**Gallus gallus STK38L, Uncharacterized protein**

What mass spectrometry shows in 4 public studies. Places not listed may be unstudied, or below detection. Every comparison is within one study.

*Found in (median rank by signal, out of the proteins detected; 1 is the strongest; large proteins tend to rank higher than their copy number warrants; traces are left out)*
* embryonic fibroblasts	rank 1000 of 2300 (1 study)
* DT40 cells	rank 3500 of 6100 (1 study)
* midbrain	rank 3800 of 5800 (1 study)

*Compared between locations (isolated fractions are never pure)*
* migrasomes (collagen) vs cell body — Gallus gallus embryo cells — 1.4x lower (n=3)
* migrasomes (trypsin) vs cell body — Gallus gallus embryo cells — 1.7x lower (n=2)